**Na(+)/H(+) exchanger protein 2 (nhx-2), Caenorhabditis elegans**

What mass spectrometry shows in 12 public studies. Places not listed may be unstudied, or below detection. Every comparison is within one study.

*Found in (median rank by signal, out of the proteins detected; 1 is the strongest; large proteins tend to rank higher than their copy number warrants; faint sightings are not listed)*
- intestine; no. 820 of 2100 (1 study)
- young adult; no. 2000 of 5200 (2 studies, 1600 to 2400)
- L4 larva; no. 2900 of 6000 (1 study)
- whole organism; no. 2700 of 5300 (1 study)
- gravid adult; no. 2300 of 3400 (1 study)
- whole animal; no. 3400 of 5500 (2 studies, 2800 to 3900)
- whole body; no. 3200 of 5100 (3 studies, 1700 to 3500)

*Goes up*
- insoluble protein aggregates from Caenorhabditis elegans | day 6 vs day 0, wild type | 2.7x (n=3)

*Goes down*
- whole adult C. elegans worms | daf-2(e1370) vs wild type, both at day 15 of adulthood | 2.3x (n=4)

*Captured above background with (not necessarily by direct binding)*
- TurboID proximity-labelling pull-downs from adult Caenorhabditis elegans | TurboID::PRG-1 pull-down vs TurboID::PIE-1 3'UTR control | 2.2x (n=3)

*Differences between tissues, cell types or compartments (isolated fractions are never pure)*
- Caenorhabditis elegans | gonad vs intestine, single-worm tissue | quantified only in intestine, 1 worm (n=6)
- Caenorhabditis elegans | gonad vs intestine, tissue pooled from five worms | quantified only in intestine, 5 worms (n=4)
- Caenorhabditis elegans | gonad vs intestine | quantified only in intestine (n=3)